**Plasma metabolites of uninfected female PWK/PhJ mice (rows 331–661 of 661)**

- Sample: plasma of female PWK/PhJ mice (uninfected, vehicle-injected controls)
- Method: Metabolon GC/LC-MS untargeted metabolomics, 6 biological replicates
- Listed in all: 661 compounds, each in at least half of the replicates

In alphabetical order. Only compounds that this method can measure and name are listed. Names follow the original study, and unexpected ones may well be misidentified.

| metabolite | seen in |
| --- | --- |
| HexCer 18:1;O2/24:1 (tentative) | 6/6 |
| HexCer 38:1;O2 (tentative) | 5/6 |
| HexCer 41:2;O2 (tentative) | 3/6 |
| Hippuric acid | 6/6 |
| Histamine | 6/6 |
| Histidine | 6/6 |
| Homoarginine | 6/6 |
| Homocitrulline | 6/6 |
| Homostachydrine (tentative) | 6/6 |
| Homovanillic acid sulfate | 5/6 |
| Hydantoin-5-propionic acid | 5/6 |
| Hydroquinone sulfate | 3/6 |
| Hydroxyasparagine (tentative) | 3/6 |
| Hypotaurine | 6/6 |
| Imidazoleacetic acid | 5/6 |
| Imidazolelactic acid | 3/6 |
| Imidazolepropionic acid | 5/6 |
| Iminodiacetic acid | 6/6 |
| IMP | 5/6 |
| Indole-3-carboxaldehyde | 6/6 |
| Indole-3-carboxylic acid | 6/6 |
| Indoleacetic acid | 6/6 |
| Indoleacetylcarnitine (tentative) | 6/6 |
| Indoleacetylglycine | 6/6 |
| Indoleacrylic acid | 6/6 |
| Indolelactic acid | 6/6 |
| Indolepropionic acid | 6/6 |
| Indoxyl sulfate | 6/6 |
| Inosine | 6/6 |
| Isocaproylglycine | 5/6 |
| Isocitric lactone | 6/6 |
| Isoleucine | 6/6 |
| Isovaleric acid | 6/6 |
| Itaconic acid | 6/6 |
| Kynurenic acid | 6/6 |
| Kynurenine | 6/6 |
| LacCer 18:1;O2/16:0 | 5/6 |
| Lactic acid | 6/6 |
| Leucine | 6/6 |
| Linoleic acid | 6/6 |
| Linoleoyl ethanolamide | 6/6 |
| LPC 16:0 | 6/6 |
| LPC 16:0 (tentative) | 6/6 |
| LPC 16:1 (tentative) | 6/6 |
| LPC 18:0 | 6/6 |
| LPC 18:1 | 6/6 |
| LPC 18:2 | 6/6 |
| LPC 18:3 (tentative) | 6/6 |
| LPC 20:4 (tentative) | 6/6 |
| LPC 24:0 | 6/6 |
| LPC P-16:0 (tentative) | 6/6 |
| LPE 16:0 | 6/6 |
| LPE 18:0 | 6/6 |
| LPE 18:0 (tentative) | 6/6 |
| LPE 18:1 | 6/6 |
| LPE 18:2 (tentative) | 6/6 |
| LPE 20:4 (tentative) | 6/6 |
| LPE P-16:0 (tentative) | 6/6 |
| LPE P-18:0 (tentative) | 6/6 |
| LPE P-18:1 (tentative) | 6/6 |
| LPG 16:0 (tentative) | 6/6 |
| LPG 18:2 (tentative) | 6/6 |
| LPI 16:0 | 6/6 |
| LPI 18:0 | 6/6 |
| LPI 18:1 | 4/6 |
| LPI 18:2 (tentative) | 6/6 |
| LPI 20:4 (tentative) | 6/6 |
| Lysine | 6/6 |
| Malic acid | 6/6 |
| Malonic acid | 5/6 |
| Mannitol or Sorbitol | 6/6 |
| Mannonic acid (tentative) | 3/6 |
| Mannose | 6/6 |
| Methionine | 6/6 |
| Methionine sulfone | 4/6 |
| Methionine sulfoxide | 6/6 |
| Methyl glucopyranoside | 6/6 |
| Methyl indole-3-acetate | 5/6 |
| Methylmalonic acid | 3/6 |
| Methylsuccinic acid | 6/6 |
| MG 16:0 | 6/6 |
| MG 16:1 (tentative) | 4/6 |
| MG 18:1 | 6/6 |
| MG 18:2 | 6/6 |
| MG 18:3 | 4/6 |
| MG 20:2 | 3/6 |
| MG 20:3 | 4/6 |
| MG 20:4 | 6/6 |
| myo-Inositol | 5/6 |
| Myristic acid | 6/6 |
| N,N,N-Trimethyl-5-aminovaleric acid | 6/6 |
| N,N,N-Trimethyl-alanylproline betaine | 6/6 |
| N-Acetyl-1-methylhistidine (tentative) | 5/6 |
| N-Acetyl-2-aminooctanoic acid (tentative) | 6/6 |
| N-Acetyl-3-methylhistidine (tentative) | 6/6 |
| N-Acetyl-beta-alanine | 6/6 |
| N-Acetylalanine | 6/6 |
| N-Acetylasparagine | 5/6 |
| N-Acetylaspartic acid | 6/6 |
| N-Acetylcitrulline | 6/6 |
| N-Acetylglucosamine or N-Acetylgalactosamine | 5/6 |
| N-Acetylglutamic acid | 6/6 |
| N-Acetylglutamine | 6/6 |
| N-Acetylhistidine | 6/6 |
| N-Acetylhomocitrulline | 6/6 |
| N-Acetylisoleucine | 6/6 |
| N-Acetylisoputreanine (tentative) | 5/6 |
| N-Acetylkynurenine | 6/6 |
| N-Acetylleucine | 6/6 |
| N-Acetylmethionine | 6/6 |
| N-Acetylneuraminic acid | 6/6 |
| N-Acetylphenylalanine | 6/6 |
| N-Acetylserine | 6/6 |
| N-Acetyltaurine | 6/6 |
| N-Acetylthreonine | 6/6 |
| N-Acetyltryptophan | 6/6 |
| N-Acetyltyrosine | 6/6 |
| N-Acetylvaline | 6/6 |
| N-delta-Acetylornithine | 6/6 |
| N-Formylanthranilic acid | 6/6 |
| N-Formylmethionine | 6/6 |
| N-Glycolylneuraminic acid | 3/6 |
| N-Linoleoyltaurine (tentative) | 6/6 |
| N-Methylpipecolic acid | 4/6 |
| N-Methylproline | 6/6 |
| N-Monomethylarginine | 4/6 |
| N-Oleoyltaurine | 6/6 |
| N-Palmitoyltaurine | 6/6 |
| N-Stearoyltaurine | 6/6 |
| N1-Acetylspermidine | 6/6 |
| N1-Methyl-2-pyridone-5-carboxamide | 6/6 |
| N2,N2-Dimethylguanosine | 6/6 |
| N2,N5-Diacetylornithine | 6/6 |
| N2,N6-Diacetyllysine | 6/6 |
| N4-Acetylcytidine | 6/6 |
| N6,N6,N6-Trimethyllysine | 6/6 |
| N6,N6-Dimethyllysine | 5/6 |
| N6-Acetyllysine | 6/6 |
| N6-Carbamoylthreonyladenosine | 6/6 |
| N6-Methyllysine | 6/6 |
| N6-Succinyladenosine | 5/6 |
| Nicotinamide | 6/6 |
| Nicotinamide N-oxide | 4/6 |
| Nicotinamide riboside | 4/6 |
| Nicotinic acid riboside | 5/6 |
| Nonadecanedioic acid | 6/6 |
| Nonadecanoic acid | 6/6 |
| O-Sulfotyrosine | 6/6 |
| Octadecadienedioic acid (tentative) | 6/6 |
| Octadecanedioic acid | 6/6 |
| Octadecenedioic acid (tentative) | 6/6 |
| Oleic acid or Vaccenic acid | 6/6 |
| Oleoyl ethanolamide | 6/6 |
| Ophthalmic acid | 4/6 |
| Ornithine | 6/6 |
| Orotic acid | 6/6 |
| Orotidine | 6/6 |
| Palmitic acid | 6/6 |
| Palmitoleic acid | 6/6 |
| Palmitoyl ethanolamide | 6/6 |
| Pantothenic acid | 6/6 |
| PC 14:0/16:0 | 6/6 |
| PC 14:0/20:4 (tentative) | 6/6 |
| PC 16:0/16:0 | 6/6 |
| PC 16:0/16:1 (tentative) | 6/6 |
| PC 16:0/18:0 | 6/6 |
| PC 16:0/18:1 | 6/6 |
| PC 16:0/18:2 | 6/6 |
| PC 16:0/18:3 (tentative) | 6/6 |
| PC 16:0/20:4 | 6/6 |
| PC 16:0/22:6 | 6/6 |
| PC 16:1/18:2 (tentative) | 6/6 |
| PC 16:1/18:3 (tentative) | 5/6 |
| PC 18:0/18:1 | 6/6 |
| PC 18:0/18:2 (tentative) | 6/6 |
| PC 18:0/20:4 | 6/6 |
| PC 18:0/22:6 | 6/6 |
| PC 18:1/22:6 (tentative) | 6/6 |
| PC 18:2/18:2 | 6/6 |
| PC 18:2/18:3 (tentative) | 6/6 |
| PC 18:2/20:4 (tentative) | 6/6 |
| PC P-16:0/16:0 (tentative) | 6/6 |
| PC P-16:0/18:1 (tentative) | 6/6 |
| PC P-16:0/18:2 (tentative) | 6/6 |
| PC P-16:0/20:4 (tentative) | 6/6 |
| PE 16:0/16:0 (tentative) | 6/6 |
| PE 16:0/18:1 | 6/6 |
| PE 16:0/18:2 | 6/6 |
| PE 16:0/20:4 (tentative) | 6/6 |
| PE 16:0/22:6 (tentative) | 6/6 |
| PE 18:0/18:1 | 6/6 |
| PE 18:0/18:2 (tentative) | 6/6 |
| PE 18:0/20:4 | 6/6 |
| PE 18:0/22:6 (tentative) | 6/6 |
| PE 18:1/18:2 (tentative) | 6/6 |
| PE 18:1/20:4 (tentative) | 6/6 |
| PE 18:1/22:6 (tentative) | 6/6 |
| PE 18:2/18:2 (tentative) | 6/6 |
| PE 18:2/20:4 (tentative) | 6/6 |
| PE P-16:0/18:1 (tentative) | 6/6 |
| PE P-16:0/18:2 (tentative) | 3/6 |
| PE P-16:0/20:4 (tentative) | 6/6 |
| PE P-18:0/18:2 (tentative) | 6/6 |
| PE P-18:0/20:4 (tentative) | 6/6 |
| Pentadecanoic acid | 6/6 |
| PG 18:0/18:1 | 3/6 |
| Phenol glucuronide | 5/6 |
| Phenol sulfate | 6/6 |
| Phenylacetic acid | 3/6 |
| Phenylacetylcarnitine | 5/6 |
| Phenylacetylglutamine | 4/6 |
| Phenylacetylglycine | 6/6 |
| Phenylalanine | 6/6 |
| Phenyllactic acid | 6/6 |
| Phenylpropionylglycine | 5/6 |
| Phenylpyruvic acid | 6/6 |
| Phosphate | 6/6 |
| Phosphocholine | 6/6 |
| Phosphoethanolamine | 6/6 |
| PI 16:0/18:1 (tentative) | 3/6 |
| PI 16:0/18:2 | 6/6 |
| PI 16:0/20:4 (tentative) | 6/6 |
| PI 18:0/18:2 | 6/6 |
| PI 18:0/20:4 | 6/6 |
| PI 18:1/20:4 (tentative) | 6/6 |
| Picolinic acid | 6/6 |
| Pimelic acid | 4/6 |
| Pimeloylcarnitine or 3-Methyladipoylcarnitine | 3/6 |
| Pipecolic acid | 6/6 |
| Pro-Hyp-Pro | 6/6 |
| Proline | 6/6 |
| Pseudouridine | 6/6 |
| Putrescine | 6/6 |
| Pyridoxal | 6/6 |
| Pyridoxamine | 6/6 |
| Pyroglutamic acid | 6/6 |
| Pyroglutamine (tentative) | 5/6 |
| Pyrraline | 4/6 |
| Pyruvic acid | 6/6 |
| Quinic acid | 6/6 |
| Quinolinic acid | 4/6 |
| Retinal | 5/6 |
| Retinol | 6/6 |
| Ribitol | 4/6 |
| Riboflavin | 6/6 |
| Ribonic acid | 6/6 |
| Ribulonic acid or Xylulonic acid (tentative) | 6/6 |
| S-Adenosylhomocysteine | 6/6 |
| S-Methylcysteine | 6/6 |
| S-Methylglutathione | 4/6 |
| S-Sulfocysteine | 6/6 |
| Salicylic acid | 4/6 |
| Salicyluric acid | 5/6 |
| Sarcosine | 6/6 |
| Sebacic acid | 6/6 |
| Serine | 6/6 |
| Serotonin | 6/6 |
| SM 18:0;O2/16:0 (tentative) | 6/6 |
| SM 18:0;O2/22:0 (tentative) | 6/6 |
| SM 18:1;O2/16:0;O (tentative) | 6/6 |
| SM 18:1;O2/18:0 | 6/6 |
| SM 18:1;O2/22:0 (tentative) | 6/6 |
| SM 18:1;O2/23:0 (tentative) | 6/6 |
| SM 18:1;O2/24:0 | 6/6 |
| SM 18:2;O2/18:1 (tentative) | 6/6 |
| SM 18:2;O2/23:1 (tentative) | 6/6 |
| SM 18:2;O2/24:2 (tentative) | 6/6 |
| SM 31:1;O2 (tentative) | 5/6 |
| SM 32:1;O2 (tentative) | 6/6 |
| SM 32:2;O2 (tentative) | 6/6 |
| SM 33:1;O2 (tentative) | 6/6 |
| SM 34:1;O2 | 6/6 |
| SM 34:2;O2 (tentative) | 6/6 |
| SM 35:1;O2 | 6/6 |
| SM 36:0;O2 (tentative) | 6/6 |
| SM 36:2;O2 | 6/6 |
| SM 37:1;O2 (tentative) | 6/6 |
| SM 38:0;O2 (tentative) | 3/6 |
| SM 38:1;O2 (tentative) | 6/6 |
| SM 38:2;O2 (tentative) | 6/6 |
| SM 39:1;O2 (tentative) | 6/6 |
| SM 39:2;O2 (tentative) | 6/6 |
| SM 40:2;O2 (tentative) | 6/6 |
| SM 40:3;O2 (tentative) | 6/6 |
| SM 41:2;O2 (tentative) | 6/6 |
| SM 42:2;O2 (tentative) | 6/6 |
| SM 42:3;O2 (tentative) | 6/6 |
| SM 43:1;O2 (tentative) | 6/6 |
| Spermidine | 6/6 |
| Sphingadienine | 6/6 |
| Sphinganine | 6/6 |
| Sphinganine 1-phosphate | 6/6 |
| Sphingosine | 6/6 |
| Sphingosine 1-phosphate | 6/6 |
| Stachydrine | 6/6 |
| Stearic acid | 6/6 |
| Stearidonic acid | 6/6 |
| Stearoyl ethanolamide | 6/6 |
| Suberic acid | 6/6 |
| Succinic acid | 6/6 |
| Sulfate (tentative) | 6/6 |
| Taurine | 6/6 |
| Taurohyodeoxycholic acid | 6/6 |
| Tetradecadienedioic acid (tentative) | 6/6 |
| Tetradecanedioic acid | 6/6 |
| Thiamine | 6/6 |
| Thioproline | 6/6 |
| Threonic acid | 6/6 |
| Threonine | 6/6 |
| Thymidine | 6/6 |
| Thymine | 6/6 |
| Thyroxine | 6/6 |
| Tiglylcarnitine | 6/6 |
| Tiglylglycine | 6/6 |
| trans-2-Hexenoylglycine | 3/6 |
| trans-4-Hydroxyproline | 6/6 |
| Trigonelline | 6/6 |
| Trimethylamine N-oxide | 6/6 |
| Tryptophan | 6/6 |
| Tyrosine | 6/6 |
| Undecanedioic acid | 6/6 |
| Uracil | 6/6 |
| Urea | 6/6 |
| Uric acid | 6/6 |
| Uridine | 6/6 |
| Ursocholic acid | 6/6 |
| Valerylglycine | 6/6 |
| Valine | 6/6 |
| Xanthosine | 6/6 |
| Xanthurenic acid | 5/6 |
| Xylose | 4/6 |